**Oryza sativa Os06g0559500 – Os06g0559500 protein**

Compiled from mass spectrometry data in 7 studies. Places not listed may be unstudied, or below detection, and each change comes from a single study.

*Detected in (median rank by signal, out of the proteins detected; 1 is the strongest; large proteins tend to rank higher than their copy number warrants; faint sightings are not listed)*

- seed  #270 of 6000 (1 study)
- seedling  #1000 of 4200 (1 study)
- leaf  #2500 of 7700 (4 studies, 1600 to 5100)
- shoot (Oryza sativa with Rhizoctonia solani)  #2200 of 4300 (1 study)
- shoot  #2300 of 4300 (1 study)

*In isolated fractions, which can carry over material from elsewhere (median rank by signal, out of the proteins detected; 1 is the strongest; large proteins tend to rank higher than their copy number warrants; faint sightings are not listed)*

- mature grain, starch granules  #130 of 1200 (1 study)

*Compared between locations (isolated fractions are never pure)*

- seed vs leaf [Oryza sativa]: 13x higher (n=3)